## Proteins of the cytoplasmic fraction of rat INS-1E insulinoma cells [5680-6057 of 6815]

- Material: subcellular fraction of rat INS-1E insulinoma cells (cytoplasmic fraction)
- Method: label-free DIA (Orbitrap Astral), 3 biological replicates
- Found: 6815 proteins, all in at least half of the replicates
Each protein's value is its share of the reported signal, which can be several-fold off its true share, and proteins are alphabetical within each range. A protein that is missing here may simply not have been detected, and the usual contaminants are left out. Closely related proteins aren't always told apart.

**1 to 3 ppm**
- Abca1 P-type phospholipid transporter [A0A8I5ZLK5]
- Abcb10 ATP-binding cassette sub-family B member 10, mitochondrial [Q5FVL8]
- Abl2 Tyrosine-protein kinase [A0ABK0LAB0]
- Ak4 Adenylate kinase 4, mitochondrial [Q9WUS0]
- Alg9 Mannosyltransferase [A0ABK0LJG1]
- Alkbh4 AlkB homolog 4, lysine demethylase [A6J081]
- Amd1 S-adenosylmethionine decarboxylase proenzyme [P17708]
- Ankrd29 Ankyrin repeat domain 29 [A0A8I6A693]
- Ankrd39 Ankyrin repeat domain 39 [A0A8I5ZSF1]
- Aplf Aprataxin and PNK-like factor [F6Q5G6]
- Arhgap19 Rho GTPase-activating protein 19 [M0R5V4]
- Arhgap22 Rho GTPase activating protein 22 [A0A8I6APD0]
- Arnt Aryl hydrocarbon receptor nuclear translocator [A0A0G2K804]
- Atg4a Cysteine protease [A0A8I6A6C4]
- Atg9a Autophagy-related protein 9A [Q5FWU3]
- Atp8a2 Phospholipid-transporting ATPase [A0A8I5ZQP3]
- Atpaf2 ATP synthase mitochondrial F1 complex assembly factor 2 [A0ABK0LH14]
- Atxn3 Ataxin-3 [O35815]
- Bcam Basal cell adhesion molecule [Q9ESS6]
- C5h9orf85 Uncharacterized protein [A0ABK0LTL3]
- C7h8orf76 Similar to human chromosome 8 open reading frame 76 [A0A0G2JXK6]
- Cacnb1 Voltage-dependent L-type calcium channel subunit beta-1 [G3V6K8]
- Ccdc136 Coiled-coil domain containing 136 [A0ABK0M053]
- Cd1d Antigen-presenting glycoprotein CD1d [Q63493]
- Cdk10 Cyclin-dependent kinase 10 [G3V814]
- Cdpf1 Cysteine-rich DPF motif domain-containing protein 1 [D4AB90]
- Cenph Centromere protein H [F1M389]
- Cep192 SEH1-like nucleoporin [A0A8I6A567]
- Cep85l Centrosomal protein 85-like [F7EXF4]
- Cerk Ceramide kinase [D3Z9Y3]
- Cgn Cingulin [A0A8I6A4L9]
- Chid1 Chitinase domain-containing protein 1 [A0JPQ9]
- Chmp6 Charged multivesicular body protein 6 [D3ZDR2]
- Ckap2l Cytoskeleton associated protein 2-like [D3Z8Z9]
- Clcn5 H(+)/Cl(-) exchange transporter 5 [P51796]
- Clpb Mitochondrial disaggregase [A0A0G2K3V9]
- Cluap1 Clusterin-associated protein 1 [Q6AYJ5]
- Commd8 COMM domain containing 8 [B0K015]
- Cop1 COP1, E3 ubiquitin ligase [A0A096UWG1]
- Cplane2 Ciliogenesis and planar polarity effector 2 [A0A0G2K9E9]
- Cstpp1 Centriolar satellite-associated tubulin polyglutamylase complex regulator 1 [Q5M9F0]
- Dcp2 Decapping mRNA 2 [A0A096MK19]
- Ddrgk1 DDRGK domain-containing protein 1 [D3ZAS9]
- Ddx11 DEAD/H-box helicase 11 [A0ABK0M783]
- Derpc Decreased expression in renal and prostate cancer protein [B2RYL1]
- Det1 DET1 partner of COP1 E3 ubiquitin ligase [F7EXD0]
- Dgka Diacylglycerol kinase alpha [P51556]
- Dhx34 DExH-box helicase 34 [M0R9X1]
- Dhx35 Probable ATP-dependent RNA helicase DHX35 [A0A0G2JTM6]
- Diras1 DIRAS family GTPase 1 [D4A304]
- Dnaaf3 Dynein axonemal assembly factor 3 [D3ZCM9]
- Dpp6 A-type potassium channel modulatory protein DPP6 [P46101]
- E2f4 E2F transcription factor 4 [D4A9V4]
- Eapp E2F-associated phosphoprotein [B5DF09]
- Edem3 alpha-1,2-Mannosidase [A0A8I6AKY3]
- Efnb1 Ephrin-B1 [Q6P7B6]
- Efr3a EFR3 homolog A [A0ABK0LXL3]
- Erbin Erbin [A0A8I6AE43]
- Fam78b Family with sequence similarity 78, member B [A0A8I6AGD7]
- Fbxo31 F-box only protein 31 [B2RYN2]
- Fhl3 Four and a half LIM domains protein 3 [A0A8I5ZYD8]
- Foxo6 Forkhead box O6 [A0A8I6A2S2]
- Galc Galactocerebrosidase [G3V6H1]
- Galns N-acetylgalactosamine-6-sulfatase [Q32KJ6]
- Galnt1 Polypeptide N-acetylgalactosaminyltransferase 1 [Q10473]
- Gemin8 Gem (nuclear organelle) associated protein 8 [A0ABK0LL53]
- Gfod1 Gfo/Idh/MocA-like oxidoreductase domain containing 1 [A0ABK0L8X2]
- Gmnn Geminin, DNA replication inhibitor [D3ZWJ0]
- Golga5 Golgin subfamily A member 5 [G3V6Z7]
- Golm1 Golgi membrane protein 1 [A0A8I5ZPY1]
- Gpn2 GPN-loop GTPase 2 [D4A7C0]
- Gprasp3 G protein-coupled receptor associated sorting protein 3 [Q71HP2]
- Gprc5b G protein-coupled receptor, class C, group 5, member B [A0A0G2K4B0]
- Gpsm2 G-protein signaling modulator 2 [A0A8I6AGM3]
- Gtf2h4 General transcription factor IIH subunit 4 [Q6MG20]
- Hgfac Hepatocyte growth factor activator serine protease [F7ELL4]
- Igf2 Insulin-like growth factor 2 [P01346]
- Il17ra Interleukin 17 receptor A [D4A740]
- Ipmk Inositol polyphosphate multikinase [Q99NI4]
- Irf9 Interferon regulatory factor 9 [A0A8I5ZQE9]
- Isca1 Iron-sulfur cluster assembly 1 homolog, mitochondrial [Q80W96]
- Itgb1bp1 Integrin beta-1-binding protein 1 [A6HAV6]
- Jpt1 Jupiter microtubule associated homolog 1 [Q6AXU6]
- Kcnip1 A-type potassium channel modulatory protein KCNIP1 [Q8R426]
- Kctd7 BTB/POZ domain-containing protein KCTD7 [B1WC97]
- Kiaa0232 KIAA0232 homolog [A0A8I6A9Y3]
- Kif26a Kinesin family member 26A [D3ZUT0]
- Kif5a Kinesin family member 5A [A0A0G2K0Q2]
- L3mbtl2 Lethal(3)malignant brain tumor-like protein 2 [Q3MIF2]
- Lamtor5 Ragulator complex protein LAMTOR5 [D3ZF11]
- Limk2 LIM domain kinase 2 [P53670]
- Lmo3 LIM domain only protein 3 [M0R4L0]
- Lrfn3 Leucine-rich repeat and fibronectin type-III domain-containing protein 3 [B0BNK7]
- Lrp11 Low-density lipoprotein receptor-related protein 11 [F1M753]
- Magee1 Melanoma-associated antigen E1 [A1A5P9]
- Man1a2 alpha-1,2-Mannosidase [A0ABK0M4L5]
- Man2b2 Alpha-mannosidase [A0A0G2K8F6]
- Map3k1 Mitogen-activated protein kinase kinase kinase 1 [A0A8I6A5B8]
- Matn2 Matrilin 2 [A0A8I6GJR4]
- Mbnl3 Muscleblind-like splicing regulator 3 [D3ZQV3]
- Med13l Mediator of RNA polymerase II transcription subunit 13 [F1LZT8]
- Med15 Mediator of RNA polymerase II transcription subunit 15 [A0A8I5ZVE0]
- Med28 Mediator of RNA polymerase II transcription subunit 28 [P68943]
- Mfsd6 Major facilitator superfamily domain-containing protein 6 [D3ZCJ3]
- Mis12 Protein MIS12 homolog [Q7TQ72]
- Mpped2 Metallophosphoesterase MPPED2 [B1WBP0]
- Mthfsd Methenyltetrahydrofolate synthase domain-containing protein [A0A8I5ZVM1]
- Nap1l5 Nucleosome assembly protein 1-like 5 [Q5PPG6]
- Ncoa6 Nuclear receptor coactivator 6 [A0A8I6AHU2]
- Nfxl1 Nuclear transcription factor, X-box binding-like 1 [A0ABK0M432]
- Nphp1 Nephrocystin-1 [D3ZJ87]
- Nphp4 Nephrocystin 4 [G3V9Y6]
- Nudt19 Acyl-coenzyme A diphosphatase NUDT19 [Q6AYD9]
- Nudt22 Uridine diphosphate glucose pyrophosphatase NUDT22 [Q6P9U1]
- Nufip1 FMR1-interacting protein NUFIP1 [Q641W3]
- Nyap1 Neuronal tyrosine-phosphorylated phosphoinositide-3-kinase adaptor 1 [D3ZDP7]
- Pacsin3 Protein kinase C and casein kinase substrate in neurons 3 [A0A0G2JXX4]
- Pars2 Probable proline--tRNA ligase, mitochondrial [Q5M7W7]
- Pcdhgb7 Protocadherin gamma subfamily B, 7 [Q5PQQ0]
- Pcgf6 Polycomb group RING finger protein 6 [Q5XI70]
- Peak1 Inactive tyrosine-protein kinase PEAK1 [D4A563]
- Phospho2 Pyridoxal phosphate phosphatase PHOSPHO2 [Q66HC4]
- Phyh Phytanoyl-CoA dioxygenase, peroxisomal [P57093]
- Pik3c2b Phosphatidylinositol-4-phosphate 3-kinase, catalytic subunit type 2 beta [A0A0G2K1Q0]
- Plekha8 Pleckstrin homology domain-containing family A member 8 [D3ZY60]
- Pomgnt2 Protein O-linked-mannose beta-1,4-N-acetylglucosaminyltransferase 2 [Q5NDF0]
- Ptpra Receptor-type tyrosine-protein phosphatase alpha [A0A0G2JVR0]
- Ptprt protein-tyrosine-phosphatase [A0A8I5ZW41]
- Pts 6-pyruvoyl tetrahydrobiopterin synthase [P27213]
- Rab6b Ras-related protein Rab-6B [A0A0G2JT78]
- Rbl2 Retinoblastoma-like protein 2 [O55081]
- Rbm48 RNA-binding protein 48 [Q561R3]
- Rex2l2 Reduced expression 2 like 2 [A0A8I5ZRD4]
- Rhof Ras homolog family member F, filopodia associated [D3ZRB3]
- Rnf141 RING finger protein 141 [Q6IV57]
- Scarb1 Scavenger receptor class B member 1 [P97943]
- Serac1 Protein SERAC1 [A0A8I6B543]
- Serpini1 Neuroserpin [Q9JLD2]
- Setd4 SET domain-containing protein 4 [B0BN36]
- Sgsm1 Small G protein signaling modulator 1 [A0A8I6A6E1]
- Shc3 SHC adaptor protein 3 [G3V7V0]
- Slc37a1 Solute carrier family 37 (Glycerol-3-phosphate transporter), member 1 [Q66H72]
- Slc6a6 Sodium- and chloride-dependent taurine transporter [P31643]
- Slc9a6 Sodium/hydrogen exchanger 6 [D3ZJ86]
- Slc9a7 Sodium/hydrogen exchanger [A0ABK0LXD6]
- Slc9a8 Sodium/hydrogen exchanger [A0ABK0LG02]
- Socs6 Suppressor of cytokine signaling 6 [D3ZS84]
- Spag5 Sperm associated antigen 5 [B2GUU2]
- Spdl1 Protein Spindly [Q3KR99]
- Srrm3 Serine/arginine repetitive matrix 3 [D3ZQH1]
- Stil STIL, centriolar assembly protein [A0A0G2KB96]
- Stox2 Storkhead box 2 [D4A001]
- Sumf2 Inactive C-alpha-formylglycine-generating enzyme 2 [Q5BK78]
- Tada1 Transcriptional adapter 1 [Q5BJQ7]
- Taf11 Transcription initiation factor TFIID subunit 11 [Q5U1X0]
- Tbc1d19 TBC1 domain family, member 19 [A0A8I6ACT6]
- Tbc1d5 TBC1 domain family member 5 [A0A0G2K712]
- Tbrg1 Transforming growth factor beta regulator 1 [Q5PQK8]
- Tdrp Testis development-related protein [Q498E2]
- Tepsin AP-4 complex accessory subunit Tepsin [G3V8Y7]
- Tesk2 Dual specificity testis-specific protein kinase 2 [Q924U5]
- Tjp3 Tight junction protein 3 [D3Z8G7]
- Tmem130 Transmembrane protein 130 [A0ABK0M060]
- Tnr Tenascin-R [F1LQ63]
- Top1mt DNA topoisomerase I, mitochondrial [Q6IM78]
- Tox3 TOX high mobility group box family member 3 [B7SBD2]
- Traf5 TNF receptor-associated factor [A0A8I6AR28]
- Trim62 Tripartite motif-containing 62 [A0ABK0L6N7]
- Tspyl2 Testis-specific Y-encoded-like protein 2 [A0A096MJ32]
- Tubg2 Tubulin gamma chain [A0A8I6A8A1]
- Usp6nl USP6 N-terminal-like protein [A0A8I6AXD4]
- Wdr55 IK cytokine [A0A0H2UHX4]
- Wdsub1 WD repeat, SAM and U-box domain-containing protein 1 [Q5FVN8]
- Zbtb1 Zinc finger and BTB domain containing 1 [A0A8I6G5U4]
- Zc3h13 Zinc finger CCCH type containing 13 [E9PSN4]
- Zc3hav1l Zinc finger CCCH-type containing, antiviral 1 like [D3ZIC9]
- Zcchc2 Zinc finger CCHC domain-containing protein 2 [Q498S6]
- Zfp385a Zinc finger protein 385A [B2RYC6]
- Zfpl1 Zinc finger protein-like 1 [M0RCA3]
- Zfx Zinc finger protein X-linked [A0A096MJI1]
- Znf467 Zinc finger protein 467 [Q5RJR4]

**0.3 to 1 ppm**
- A3galt2 Alpha-1,3-galactosyltransferase 2 [A0A4Z3]
- Acox1 Peroxisomal acyl-coenzyme A oxidase 1 [P07872]
- Adam15 Disintegrin and metalloproteinase domain-containing protein 15 [Q9QYV0]
- Adat1 tRNA-specific adenosine deaminase 1 [D4ADL5]
- Adra2a Alpha-2A adrenergic receptor [P22909]
- Ahnak AHNAK nucleoprotein [A0A0G2JUA5]
- Airim AFG2 interacting ribosome maturation factor [D4AB92]
- Ap5s1 Adaptor related protein complex 5 subunit sigma 1 [A0ABK0LBV3]
- App Amyloid-beta precursor protein [P08592]
- Arhgap24 Rho GTPase-activating protein 24 [Q5U2Z7]
- Arhgap31 Rho GTPase activating protein 31 [A0A8I6AML1]
- Arl15 ADP-ribosylation factor like GTPase 15 [A0A8I6ALE9]
- Arl4c ADP ribosylation factor like GTPase 4C [A0A8I6AQK5]
- Asxl2 ASXL transcriptional regulator 2 [A0A8I5ZR15]
- Atf6b Activating transcription factor 6 beta [A0A8I5ZPJ5]
- Atn1 Atrophin 1 [A0ABK0M558]
- Atp11a Phospholipid-transporting ATPase [D4A7K5]
- Axin1 Axin-1 [O70239]
- B1WC88 UPF0729 protein C18orf32 homolog
- B3gntl1 Queuosine-tRNA galactosyltransferase [Q6GV29]
- Baz1a Bromodomain adjacent to zinc finger domain protein 1A [F1M4U9]
- Bcdin3d RNA 5'-monophosphate methyltransferase [D4ABH7]
- Bet1l Bet1 golgi vesicular membrane trafficking protein-like [A0A0G2JSM4]
- Bpnt1 3'(2'),5'-bisphosphate nucleotidase 1 [Q9Z1N4]
- C11h21orf91 Similar to human chromosome 21 open reading frame 91 [A0A8I6ARB3]
- C2cd3 C2 domain-containing protein 3 [A0A8I5ZV23]
- C2h5orf22 Similar to human chromosome 5 open reading frame 22 [A0A8I6A785]
- Capn5 Calpain-5 [A0A0G2JYD8]
- Caskin2 Cask-interacting protein 2 [D4A9T0]
- Cdkal1 tRNA-t(6)A37 methylthiotransferase [F1LV76]
- Cdkl2 Cyclin-dependent kinase-like 2 [A0A0G2K4K8]
- Celf6 CUGBP, Elav-like family member 6 [A0A8I5ZT14]
- Cnksr3 Connector enhancer of kinase suppressor of ras 3 [Q5SGD7]
- Coil Coilin [A0A8I5ZUZ7]
- Cwf19l2 CWF19-like protein 2 [A0A0G2K305]
- Dennd2a DENN domain containing 2A [A0ABK0LYI0]
- Dennd4b DENN domain containing 4B [A0A8I6AH06]
- Dnajb9 DnaJ homolog subfamily B member 9 [P97554]
- Dync2i1 Dynein 2 intermediate chain 1 [A0A0G2K1X3]
- Ebf3 Transcription factor COE3 [D4A274]
- Ect2 Protein ECT2 [D3ZUD0]
- Eef2kmt Eukaryotic elongation factor 2 lysine methyltransferase [D3Z8P8]
- Endod1 Endonuclease domain containing 1 [D3ZIP8]
- Enpp1 Ectonucleotide pyrophosphatase/phosphodiesterase family member 1 [Q924C3]
- ENSRNOG00000063185 Zinc finger protein 431 like 14 [A0A8I6G2V8]
- Esrra Steroid hormone receptor ERR1 [Q5QJV7]
- Exo5 Exonuclease V [D3ZLE0]
- Fam221a Protein FAM221A [A0A8L2Q627]
- Fbxl17l1 RIKEN cDNA B630019K06 gene [A0ABK0LW38]
- Fbxo44 F-box protein 44 [D4A6R1]
- Fmn2 Formin 2 [A0A8I5ZQT5]
- Fundc1 FUN14 domain-containing protein 1 [Q5BJS4]
- Gapdh-ps17 glyceraldehyde-3-phosphate dehydrogenase (phosphorylating) [D3ZME3]
- Gatad1 GATA zinc finger domain-containing protein 1 [D4A3T2]
- Gfm2 Ribosome-releasing factor 2, mitochondrial [Q5BJP6]
- Gfod2 Gfo/Idh/MocA-like oxidoreductase domain containing 2 [B1WBV3]
- Gng3 Guanine nucleotide-binding protein subunit gamma [G3V8K2]
- Golga7b Golgin A7 family, member B [A0ABK0LAJ0]
- Gpbp1 Vasculin [A6I5M9]
- Gpm6b Glycoprotein m6b [A0A8I6A9L3]
- Gpr158 G protein-coupled receptor 158 [A0A0A0MY13]
- Gtf2h2 General transcription factor IIH subunit 2 [A0JN27]
- Gtpbp2 GTP binding protein 2 [D4ABV1]
- Haspin Serine/threonine-protein kinase haspin [M0RBT0]
- Hdac10 Histone deacetylase 10 [A0ABK0L6Y1]
- Homer3 Homer protein homolog 3 [Q9Z2X5]
- Hsdl2 Hydroxysteroid dehydrogenase-like protein 2 [Q4V8F9]
- Idua Alpha-L-iduronidase [D3ZE16]
- Ift20 Intraflagellar transport 20 [D3ZSV1]
- Intu Protein inturned [D4ACE5]
- Kcnab3 Voltage-gated potassium channel subunit beta-3 [Q63494]
- Klf16 KLF transcription factor 16 [B2GUY9]
- Klhl32 Kelch-like family member 32 [F1M9S9]
- Ldb3 LIM domain binding 3 [A0A096MJ01]
- Lgals8 Galectin [A0A8I6AHL3]
- Lrfn1 Leucine-rich repeat and fibronectin type III domain-containing protein 1 [P0C7J6]
- Lrrc1 Leucine-rich repeat-containing protein 1 [G3V6R4]
- Lrrc49 Leucine-rich repeat-containing protein 49 [F7FG58]
- Lsm11 U7 snRNA-associated Sm-like protein LSm11 [A6HDQ3]
- Macroh2a1 Core histone macro-H2A.1 [Q02874]
- Maneal Mannosidase, endo-alpha-like [F1M1G2]
- Map3k10 Mitogen-activated protein kinase kinase kinase 10 [D3ZG83]
- Med31 Mediator of RNA polymerase II transcription subunit 31 [D4A7J4]
- Med7 Mediator of RNA polymerase II transcription subunit 7 [D4A7V2]
- Mettl23 Histone-arginine methyltransferase METTL23 [Q5RJL2]
- Mff Mitochondrial fission factor [A0A0G2K8F3]
- Mfsd1 Lysosomal dipeptide transporter MFSD1 [D3ZV75]
- Mid2 RING-type E3 ubiquitin transferase [A0A0G2JWJ3]
- Mitf Microphthalmia-associated transcription factor [O88368]
- Mlycd Malonyl-CoA decarboxylase, mitochondrial [Q920F5]
- Mrpl24 Large ribosomal subunit protein uL24m [Q66H47]
- Msl1 Male-specific lethal 1 homolog [D3ZBD0]
- Msrb3 Peptide-methionine (R)-S-oxide reductase [A0A8I5ZZ33]
- Mtfr1l Mitochondrial fission regulator 1-like [Q5XII9]
- Myo9a Unconventional myosin-IXa [Q9Z1N3]
- Nacad NAC alpha domain containing [A0A8I5ZMB0]
- Nat2 Arylamine N-acetyltransferase 2 [P50298]
- Nbeal1 Neurobeachin-like 1 [A0A8I6AQT8]
- Nbl1 Neuroblastoma suppressor of tumorigenicity 1 [Q06880]
- Ndufa1 Ring finger protein 113A1 [F7FC95]
- Nectin2 Nectin cell adhesion molecule 2 [Q5FVC5]
- Nfu1 NFU1 iron-sulfur cluster scaffold homolog, mitochondrial [D3ZA85]
- Nhlrc1 E3 ubiquitin-protein ligase NHLRC1 [Q6IMG5]
- Nip7 60S ribosome subunit biogenesis protein NIP7 homolog [Q9WV50]
- Nol3 Nucleolar protein 3 [Q62881]
- Nos1ap Carboxyl-terminal PDZ ligand of neuronal nitric oxide synthase protein [O54960]
- Nr2f2 COUP transcription factor 2 [O09018]
- Nrde2 NRDE-2, necessary for RNA interference, domain containing [D3ZDR9]
- Nrip3 Nuclear receptor interacting protein 3 [D4A2K5]
- Nt5e 5'-nucleotidase [P21588]
- Ntrk1 High affinity nerve growth factor receptor [P35739]
- Nudt12 NAD-capped RNA hydrolase NUDT12 [D4A2H8]
- Otud3 OTU domain-containing protein 3 [D4A7M3]
- Otud5 OTU domain-containing protein 5 [Q2YDU3]
- Pak6 non-specific serine/threonine protein kinase [A0ABK0LCF1]
- Parp2 Poly [ADP-ribose] polymerase [A0ABK0L6J2]
- Pcdh1 Protocadherin 1 [A0A8I5XVV3]
- Pde4b 3',5'-cyclic-AMP phosphodiesterase 4B [P14646]
- Pfkfb1 6-phosphofructo-2-kinase/fructose-2,6-bisphosphatase 1 [P07953]
- Phc3 Polyhomeotic homolog 3 [D3ZS50]
- Phf12 PHD finger protein 12 [F1LM99]
- Phf21a PHD finger protein 21A [A0A8I5ZL73]
- Poglut1 Protein O-glucosyltransferase 1 [G3V9D0]
- Polr1e RNA polymerase I subunit E [B0BN64]
- Polr2i DNA-directed RNA polymerase subunit [D4A531]
- Pomgnt1 Protein O-linked-mannose beta-1,2-N-acetylglucosaminyltransferase 1 [Q5XIN7]
- Ppfia4 PTPRF interacting protein alpha 4 [A0A8I5ZUF7]
- Ppp2r2b Serine/threonine-protein phosphatase 2A 55 kDa regulatory subunit B beta isoform [P36877]
- Prkx Protein kinase cAMP-dependent X-linked catalytic subunit [A0ABK0M1H9]
- Ptprj protein-tyrosine-phosphatase [A0A0G2JXZ9]
- Ptprs Receptor-type tyrosine-protein phosphatase S [Q64605]
- Pwp2 Periodic tryptophan protein 2 homolog [D3ZV54]
- Q7TPL1 Ac1-163
- Ralgdsl1 Ral guanine nucleotide dissociation stimulator like 1 [A0A8I6AGN1]
- Rbm11 RNA binding motif protein 11 [D3ZQ24]
- Rbms1 RNA binding motif, single stranded interacting protein 1 [A0A8L2Q545]
- Recql4 DNA 3'-5' helicase [A0ABK0L7P8]
- Rflnb Refilin-B [Q6AXS9]
- Rfxap Regulatory factor X-associated protein [A0A8I6AJ64]
- Rgs3 Regulator of G-protein signaling 3 [A0A8I5ZT37]
- Rnaseh1 Ribonuclease H1 [Q5BK46]
- Rpf2 Ribosome production factor 2 homolog [F7ENM1]
- Rps6ka2 Ribosomal protein S6 kinase [F1M7N7]
- Rps6ka6 Ribosomal protein S6 kinase [A0A8I6AQN6]
- Rsbn1 Round spermatid basic protein 1 [D4A1U7]
- Rusc1 Farnesyl diphosphate synthase [A0A8I5Y687]
- Sco1 Synthesis of cytochrome C oxidase 1 [A0ABK0LFJ4]
- Senp6 Sentrin-specific protease 6 [A0A8I6A909]
- Setdb2 Histone-lysine N-methyltransferase SETDB2 [M0R6H5]
- Sfmbt1 Scm-like with four MBT domains protein 1 [Q9JMD2]
- Sh3d19 SH3 domain containing 19 [A0A8I6A086]
- Slc1a4 Amino acid transporter [A6JQ21]
- Slc38a10 Solute carrier family 38 member 10 [E9PT23]
- Slc44a1 Choline transporter-like protein [A0A0G2K0P8]
- Slc45a1 Proton-associated sugar transporter A [A0A0G2QC36]
- Slmap Sarcolemma associated protein [D3ZKE6]
- Smtn Smoothelin [D4ABA5]
- Snapc4 snRNA-activating protein complex subunit 4 [D4A3C9]
- Sncaip Synuclein, alpha interacting protein [D3ZWQ5]
- Sox13 SRY-box transcription factor 13 [A0A096MJQ6]
- Spen Spen family transcriptional repressor [A0ABK0LDP2]
- Spindoc Spindlin interactor and repressor of chromatin binding [A0A0G2KB48]
- Ss18 SS18 subunit of BAF chromatin remodeling complex [A0A0G2K431]
- Ssbp1 Single-stranded DNA-binding protein, mitochondrial [P28042]
- Supt20h SPT20 homolog, SAGA complex component [A0A0G2KAS5]
- Syt12 Synaptotagmin-12 [P97610]
- Syt17 Synaptotagmin-17 [Q62807]
- Taf5l1 TATA-box binding protein associated factor 5 like 1 [A0ABK0M2M1]
- Tbc1d31 TBC1 domain family member 31 [D3ZTA2]
- Tecpr2 Tectonin beta-propeller repeat containing 2 [A0ABK0LI88]
- Tent5a polynucleotide adenylyltransferase [D3ZH34]
- Thnsl1 Threonine synthase-like 1 [E9PTK4]
- Ticam1 TIR domain-containing adapter molecule 1 [A0ABK0LPU7]
- Tinf2 TERF1 interacting nuclear factor 2 [A0A8I5ZKC5]
- Tmem165 Putative divalent cation/proton antiporter TMEM165 [Q4V899]
- Tmem179b Transmembrane protein 179B [A0A8I6AC18]
- Tmem63a Transmembrane protein 63a [A0ABK0LPC4]
- Trabd TraB domain containing [A0ABK0M1Y9]
- Trim11 E3 ubiquitin-protein ligase TRIM11 [B1H278]
- Trim66 Tripartite motif-containing 66 [A0A8I6GF03]
- Trim67 Tripartite motif-containing 67 [D3ZTX1]
- Tyw1 tRNA 4-demethylwyosine synthase (AdoMet-dependent) [A0ABZ3NNP0]
- Ubl3 Ubiquitin-like protein 3 [Q5BJT2]
- Usp12 Ubiquitin carboxyl-terminal hydrolase 12 [D0RB01]
- Wdr73 WD repeat domain 73 [F7EST6]
- Wdr75 WD repeat-containing protein 75 [A0A0G2K9A7]
- Wnt4 Protein Wnt [A0ABZ3NNE1]
- Yipf1 Protein YIPF1 [Q6P6G5]
- Yju2b Probable splicing factor YJU2B [Q32PZ9]
- Zbtb41 Zinc finger and BTB domain containing 41 [A0ABK0LUC2]
- Zc3h8 Zinc finger CCCH type containing 8 [F7FCG9]
- Zfp280b Zinc finger protein 280B [D3ZNU4]
- Zfp446 Zinc finger protein 446 [A0A8I6G8G3]
- Zfp868 Similar to expressed sequence AI449175 [Q6P6Q8]
- Zfyve21 Zinc finger FYVE domain-containing protein 21 [D3ZVP7]
- Znf709l Zinc finger protein 709 like [A0ABK0M468]
- Znf865 Zinc finger protein 865 [A0A8I5ZTV8]